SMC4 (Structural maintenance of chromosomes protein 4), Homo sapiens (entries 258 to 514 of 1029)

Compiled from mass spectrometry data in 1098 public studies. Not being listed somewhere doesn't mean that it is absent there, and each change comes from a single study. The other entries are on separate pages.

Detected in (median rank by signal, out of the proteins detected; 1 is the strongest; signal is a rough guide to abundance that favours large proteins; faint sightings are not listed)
- MDA-MB-435 cells	#570 of 2000 (1 study)
- HEK293 Flp-In cells	#1200 of 8400 (1 study)
- JHOC-5 cells	#1100 of 6900 (2 studies, 340 to 1800)
- SW1463 cells	#1200 of 8600 (1 study)
- embryonic stem cells	#1100 of 7100 (6 studies, 140 to 1600)
- SK-OV-3 cells	#860 of 4400 (4 studies, 550 to 1100)
- CD4+ T cells	#1100 of 7700 (3 studies, 360 to 1500)
- NCI-H838 cells	#730 of 3100 (1 study)
- HFFF-TERT fibroblasts (Homo sapiens with Human betaherpesvirus 5)	#1100 of 7000 (2 studies, 950 to 1200)
- HEK293 cells	#970 of 5500 (52 studies, middle half 560 to 1200)
- neural stem cell spheroids	#680 of 2600 (1 study)
- SK-MEL-2 cells	#1100 of 6600 (1 study)
- OVCAR-8 cells	#1000 of 6000 (3 studies, 320 to 1700)
- 143B cells	#900 of 4500 (1 study)
- SiHa cells (Homo sapiens with Human papillomavirus type 16)	#840 of 3900 (1 study)
- breast cell lines	#650 of 2300 (1 study)
- foreskin fibroblasts	#940 of 4900 (2 studies, 240 to 1600)
- prostate cancer cells	#1100 of 7100 (3 studies, 470 to 1900)
- AsPC-1 cells	#990 of 5300 (2 studies, 960 to 1000)
- A2780 cells	#1200 of 7300 (3 studies, 1100 to 1300)
- SK-N-SH cells (Homo sapiens with Japanese encephalitis virus)	#770 of 3200 (1 study)
- RPTEC/TERT1 cells	#790 of 3300 (2 studies, 650 to 930)
- TT cells	#1200 of 8100 (1 study)
- glioma stem cells	#1200 of 7000 (3 studies, 580 to 1800)
- 451Lu cells	#870 of 4000 (1 study)
- Huh1 cells	#1100 of 5900 (2 studies, 320 to 1800)
- Panc-1 cells	#1000 of 5600 (8 studies, middle half 980 to 1200)
- HEL cells	#1000 of 5500 (1 study)
- ME-1 cells	#1100 of 5800 (1 study)
- hCMEC/D3 cells	#1000 of 5500 (2 studies, 940 to 1100)
- EA.hy926 cells	#1200 of 7900 (2 studies, 760 to 1700)
- OPM-2 cells	#1300 of 8100 (1 study)
- HMC3 cells	#1300 of 8100 (2 studies, 800 to 1700)
- Merkel cell carcinoma xenograft tumor (Homo sapiens with Mus musculus)	#1400 of 11000 (1 study)
- NCI-H2030 cells	#1100 of 5600 (2 studies, 840 to 1300)
- SK-N-SH cells	#810 of 3300 (1 study)
- HBEC3-KT cells	#960 of 4600 (1 study)
- ES-2 cells	#990 of 4800 (1 study)
- SK-N-SH cells (Homo sapiens with West Nile virus)	#810 of 3200 (1 study)
- neural progenitor cells	#900 of 4000 (6 studies, 760 to 1400)
- K562 cells	#1100 of 5900 (23 studies, middle half 650 to 1300)
- LS174T cells	#980 of 4700 (2 studies, 920 to 1000)
- induced pluripotent stem cells	#1200 of 7000 (20 studies, middle half 680 to 1400)
- SUIT-2 cells	#690 of 2300 (2 studies, 670 to 700)
- low-density neutrophils	#820 of 3200 (1 study)
- Calu-3 cells (Homo sapiens with Severe acute respiratory syndrome coronavirus 2)	#1200 of 7400 (4 studies, 460 to 2900)
- DKFZ-BT40 cells	#1100 of 5600 (1 study)
- NCI-H292 cells	#1100 of 6000 (1 study)
- RH36 cells	#950 of 4300 (1 study)
- HT-1080 cells	#1000 of 5000 (5 studies, 470 to 2100)
- NB4 cells	#1000 of 4900 (2 studies, 560 to 1500)
- hematopoietic stem cells	#860 of 3500 (1 study)
- placenta barrier model	#1200 of 7000 (1 study)
- SK-N-SH cells (Homo sapiens with Severe acute respiratory syndrome coronavirus 2)	#1000 of 4600 (1 study)
- ChiPS4 cells	#920 of 3900 (1 study)
- SNU-387 cells	#1200 of 6300 (2 studies, 590 to 1800)
- T cells	#940 of 3900 (6 studies, 480 to 2400)
- H1299 cells	#1300 of 7300 (3 studies, 1300 to 1500)
- HCT116 cells	#1100 of 5300 (33 studies, middle half 880 to 1600)
- OKF6/TERT1 cells	#980 of 4100 (1 study)
- IGROV1 cells	#1100 of 5200 (1 study)
- colon goblet cells	#1300 of 6800 (1 study)
- LM3 cells	#1100 of 5300 (1 study)
- HEK293T cells (Homo sapiens with Human immunodeficiency virus 1)	#440 of 800 (1 study)
- LP-1 cells	#1400 of 8100 (1 study)
- pericytes (Homo sapiens with Human immunodeficiency virus 1 with Severe acute respiratory syndrome coronavirus 2)	#1300 of 6500 (1 study)
- 22Rv1 cells	#1100 of 5100 (9 studies, middle half 500 to 1500)
- MelJuSo cells	#1100 of 5000 (2 studies, 800 to 1400)
- MO3.13 cells	#700 of 2000 (3 studies, 510 to 860)
- BEAS-2B cells	#1100 of 5100 (2 studies, 850 to 1400)
- RPE1 cells	#970 of 3800 (4 studies, 690 to 2100)
- OE33 cells	#1100 of 4600 (2 studies, 660 to 1500)
- Flp-In 293 cells	#1400 of 7700 (1 study)
- gastric cancer cell lines	#1400 of 7500 (1 study)
- EBC-1 cells	#1300 of 7100 (1 study)
- LNCaP cells	#1200 of 6000 (7 studies, 620 to 2600)
- SUP-T1 cells	#830 of 2700 (2 studies, 680 to 970)
- fibroblasts (Homo sapiens with Human betaherpesvirus 5)	#1300 of 6900 (1 study)
- DKFZ-BT66 cells	#1200 of 5700 (1 study)
- pericytes (Homo sapiens with Severe acute respiratory syndrome coronavirus 2)	#1300 of 6500 (1 study)
- PL45 cells	#800 of 2500 (1 study)
- HD-MB03 cells	#1100 of 4300 (2 studies, 940 to 1200)
- OCI-AML3 cells	#1100 of 4300 (3 studies, 510 to 2700)
- DLD-1 cells	#1000 of 3800 (9 studies, middle half 620 to 1400)
- BT-474 cells	#1200 of 5800 (4 studies, 540 to 1800)
- H1792 cells	#880 of 2900 (1 study)
- A431 cells	#1300 of 6200 (4 studies, 860 to 2300)
- N/TERT keratinocytes	#1100 of 4700 (1 study)
- low-grade serous ovarian carcinoma cell lines	#1200 of 5500 (1 study)
- UPMD2 cells	#920 of 3200 (1 study)
- A375R cells	#1200 of 5600 (1 study)
- HL-60 cells	#1200 of 5400 (5 studies, 240 to 2100)
- KM12C cells	#1400 of 6800 (1 study)
- JSQ-3 cells	#940 of 3300 (1 study)
- C1R cells	#790 of 2200 (1 study)
- PSN1 cells	#1600 of 8900 (1 study)
- KM12 cells	#1200 of 5500 (2 studies, 500 to 2000)
- NLF cells	#1000 of 3600 (1 study)
- DU145 cells	#1300 of 6200 (2 studies, 990 to 1700)
- UPMM3 cells	#970 of 3200 (1 study)
- NIH:OVCAR-3 cells	#1200 of 4900 (1 study)
- telencephalic organoids	#1300 of 5900 (1 study)
- pericytes	#1400 of 6500 (1 study)
- iPSC-derived cardiomyocyte differentiation culture	#1100 of 4400 (1 study)
- HMy2.C1R cells	#1500 of 7700 (1 study)
- EGI-1 cells	#1300 of 5800 (1 study)
- ventricular zone	#890 of 2600 (1 study)
- HepAD38 cells	#1200 of 4400 (1 study)
- 786-O cells	#760 of 1900 (2 studies, 680 to 850)
- H441 cells	#1500 of 7600 (3 studies, 1400 to 2000)
- MV4-11 cells	#1400 of 6300 (6 studies, 560 to 1500)
- Caki-1 cells	#930 of 2800 (2 studies, 880 to 980)
- VM-Cub-1 cells	#870 of 2400 (1 study)
- MCF-7 cells	#1200 of 4600 (32 studies, middle half 670 to 1800)
- keratinocytes	#1200 of 4200 (4 studies, 580 to 2400)
- PC-3 cells	#1400 of 5800 (10 studies, middle half 1100 to 2300)
- iPSC-derived podocytes	#1100 of 3400 (1 study)
- SK-BR-3 cells	#1400 of 5600 (3 studies, 420 to 1600)
- colorectal cancer organoids	#1400 of 6300 (2 studies, 310 to 2600)
- HFF-1 cells (Homo sapiens with Human betaherpesvirus 5)	#1300 of 5100 (1 study)
- SCC13 cells	#1200 of 4400 (1 study)
- Hs 766T cells	#900 of 2400 (2 studies, 670 to 1100)
- HFFF2 cells	#1500 of 6700 (1 study)
- ACHN cells	#1100 of 3400 (1 study)
- fibroblasts	#1400 of 5700 (6 studies, 330 to 2200)
- BE(2)-C cells	#1400 of 5400 (2 studies, 710 to 2000)
- CD34+ bone marrow cells	#1200 of 4100 (1 study)
- SQ20B cells	#1100 of 3200 (1 study)
- thymus	#1000 of 3100 (1 study)
- induced neurons	#1500 of 6700 (4 studies, 1000 to 3900)
- glioblastoma cells	#1400 of 5400 (4 studies, 160 to 4300)
- skull	#1300 of 5100 (1 study)
- pancreatic cancer cells	#1500 of 6300 (3 studies, 520 to 2300)
- iPSC-derived myoblasts	#1400 of 5700 (1 study)
- pelvis bone marrow	#1400 of 5500 (1 study)
- ABC-1 cells	#1100 of 3300 (1 study)
- MCF10A cells	#1500 of 6000 (8 studies, middle half 1200 to 2100)
- HUVEC	#1500 of 6500 (5 studies, 820 to 2900)
- brain organoids (Homo sapiens with Oropouche virus)	#1400 of 5200 (1 study)
- OV81.2 cells	#1600 of 7200 (1 study)
- H460 cells	#1300 of 4800 (2 studies, 560 to 2100)
- MRC-5 cells	#1300 of 4700 (2 studies, 820 to 1800)
- epithelial cells	#1000 of 2900 (1 study)
- AML cells	#1500 of 5800 (4 studies, 140 to 1900)
- trophoblast stem cells	#1400 of 5200 (2 studies, 810 to 2000)
- HGEK-16 gingival keratinocytes	#1100 of 3100 (1 study)
- PC-3 and PC-3M cells	#980 of 2600 (1 study)
- frontal lobe	#1000 of 3000 (1 study)
- cancer-associated fibroblasts	#1600 of 6700 (2 studies, 780 to 2400)
- podocytes	#1000 of 2900 (1 study)
- U-87 MG cells	#1700 of 7400 (3 studies, 670 to 2200)
- vertebra bone marrow	#1400 of 5400 (1 study)
- HGEK-16 gingival keratinocytes (Homo sapiens with Aggregatibacter aphrophilus with Aggregatibacter actinomycetemcomitans)	#1100 of 3300 (1 study)
- OVCAR-3 cells	#1800 of 8700 (2 studies, 1200 to 2500)
- H4 cells	#1400 of 5100 (1 study)
- NBL-S cells	#1200 of 3900 (1 study)
- Capan-2 cells	#970 of 2400 (3 studies, 590 to 1200)
- SW1710 cells	#990 of 2500 (1 study)
- Huh7 xenograft tumor (Homo sapiens with Mus musculus)	#1300 of 4400 (1 study)
- pelvis	#1500 of 5400 (1 study)
- trophectoderm-like cells	#1800 of 8600 (1 study)
- MRC-5 cells (Homo sapiens with Simian adenovirus Y25 with Severe acute respiratory syndrome coronavirus 2)	#1500 of 5900 (1 study)
- HPDE cells	#1000 of 2500 (1 study)
- UMRC-2 cells	#980 of 2400 (1 study)
- HT-29 cells	#1700 of 7100 (6 studies, 110 to 2500)
- triple-negative breast cancer cells	#960 of 2300 (1 study)
- BeWo b30 cells	#1300 of 4000 (1 study)
- reticulocytes	#700 of 1200 (1 study)
- OVSAHO cells	#1400 of 5000 (1 study)
- skin-derived mast cells	#1300 of 4100 (1 study)
- HGEK-16 gingival keratinocytes (Homo sapiens with Aggregatibacter actinomycetemcomitans)	#1200 of 3300 (1 study)
- ACH-3P cells	#1100 of 2600 (1 study)
- pluripotent stem cells	#1600 of 5600 (1 study)
- HFE cells	#850 of 1700 (1 study)
- Calu-3 cells	#1800 of 7400 (2 studies, 760 to 2800)
- ARPE-19 cells	#1700 of 6600 (2 studies, 970 to 2400)
- HGEK-16 gingival keratinocytes (Homo sapiens with Aggregatibacter aphrophilus)	#1200 of 3300 (1 study)
- T47D cells	#1400 of 4300 (8 studies, middle half 630 to 1500)
- tumor	#1700 of 6200 (1 study)
- SF188 cells	#1100 of 2800 (1 study)
- Caki-2 cells	#1200 of 3300 (1 study)
- melanoma	#1800 of 7400 (2 studies, 1200 to 2400)
- HPAF-II cells	#1100 of 2700 (3 studies, 1100 to 1400)
- NCI-H660 cells	#2100 of 9500 (1 study)
- WM-266-4 cells	#1100 of 2500 (1 study)
- HMEC-1 cells	#1200 of 3300 (1 study)
- SU-DIPGXIII cells	#1100 of 2600 (1 study)
- HFF-1 cells	#1500 of 4700 (4 studies, 1100 to 2000)
- diffuse intrinsic pontine glioma cells	#1100 of 2600 (1 study)
- acute myeloid leukemia cells	#1400 of 4300 (1 study)
- A549-ACE2 cells (Homo sapiens with Severe acute respiratory syndrome-related coronavirus)	#1700 of 5700 (1 study)
- glioblastoma stem cells	#1200 of 2900 (2 studies, 940 to 1500)
- lentoid bodies	#2100 of 8700 (1 study)
- VCaP cells	#1800 of 6300 (2 studies, 1700 to 1800)
- enteroids	#1800 of 6300 (1 study)
- THP-1 macrophages	#1700 of 5500 (7 studies, 720 to 3800)
- peripheral blood leukemia cells	#1700 of 5600 (3 studies, 1700 to 2000)
- pancreatic duct-like organoids	#1600 of 5000 (2 studies, 1400 to 1800)
- endothelial cells	#1500 of 4300 (1 study)
- breast	#1700 of 5900 (1 study)
- LN-18 cells	#1100 of 2300 (1 study)
- vertebra	#1700 of 5700 (1 study)
- KURAMOCHI cells	#1700 of 5100 (1 study)
- brain endothelial cells	#2200 of 8500 (1 study)
- kidney tubular epithelial cells	#2300 of 9200 (1 study)
- dermal fibroblasts	#1700 of 4900 (6 studies, 1100 to 2500)
- AMO-1 cells	#1500 of 3900 (2 studies, 520 to 2500)
- skeletal muscle fibers	#1200 of 2400 (1 study)
- iPSC-derived macrophages	#2300 of 9100 (1 study)
- H292 cells	#980 of 1700 (1 study)
- CHP-212 cells	#1000 of 1900 (1 study)
- endothelial colony forming cells	#2200 of 8300 (1 study)
- H226 cells	#1400 of 3100 (1 study)
- hepatocyte spheroids	#1400 of 3200 (1 study)
- RT-112 cells	#1200 of 2600 (2 studies, 1100 to 1300)
- RCC4 cells	#1900 of 6300 (1 study)
- peripheral blood AML blasts	#1800 of 5500 (1 study)
- PANC-1 and stellate cell co-culture	#1200 of 2200 (1 study)
- CHLA-266 cells	#1300 of 2700 (1 study)
- bone marrow	#1500 of 3800 (2 studies, 1000 to 2000)
- cholangiocytes	#2100 of 7500 (1 study)
- iPSC-derived midbrain progenitor cells	#2000 of 6700 (1 study)
- blood	#1400 of 3400 (1 study)
- H1688 cells	#1200 of 2200 (1 study)
- bone marrow leukemic blasts	#1200 of 2200 (1 study)
- SK-N-BE(2)-C cells	#1700 of 4700 (1 study)
- colon cancer cells	#2000 of 6100 (1 study)
- astrocytes	#1400 of 3200 (2 studies, 350 to 2500)
- brain microvascular endothelial cells	#1800 of 4900 (5 studies, 1400 to 2100)
- iPSC-derived neurons	#2200 of 7500 (4 studies, 1500 to 5600)
- brainstem organoids	#1400 of 3000 (1 study)
- cardiac organoids	#2100 of 6600 (1 study)
- dermal lymphatic endothelial cells	#1800 of 4600 (1 study)
- ECRF24 cells	#1500 of 3300 (1 study)
- intrahepatic cholangiocarcinoma cell lines	#1400 of 2700 (1 study)
- AML blasts	#2000 of 5800 (2 studies, 1800 to 2200)
- mobilized peripheral blood CD34+ cells	#2400 of 8300 (1 study)
- HepG2 cells	#2100 of 6200 (19 studies, middle half 1300 to 2500)
- hTERT-BJ-5ta fibroblasts	#1300 of 2300 (1 study)
- CD8+ T cells	#1400 of 2900 (1 study)
- medulloblastoma	#2300 of 7700 (2 studies, 1700 to 2900)
- cerebral organoids	#1900 of 5100 (8 studies, middle half 1200 to 2100)
- PEO1 cells	#2200 of 6300 (1 study)
- interventricular septum	#2000 of 5400 (1 study)
- skull bone marrow	#1800 of 4300 (1 study)
- HCC1937 cells	#1800 of 4100 (1 study)
- differentiated neural progenitor cells	#2100 of 5900 (1 study)
- OMM2.5 cells	#1600 of 3400 (1 study)
- blood neutrophils	#1900 of 4500 (3 studies, 1700 to 2600)
- KGN cells	#1800 of 4100 (3 studies, 1800 to 3000)
- SK-HEP-1 cells	#1700 of 3600 (1 study)
- monocytes	#1800 of 3900 (1 study)
- myoblasts	#1300 of 2000 (1 study)
- neuroepithelial stem cells	#1600 of 3200 (1 study)
- AGS cells	#2100 of 5300 (3 studies, 1600 to 2300)
- MKN cells	#1300 of 2200 (1 study)
- CaOV3 cells	#2000 of 5000 (1 study)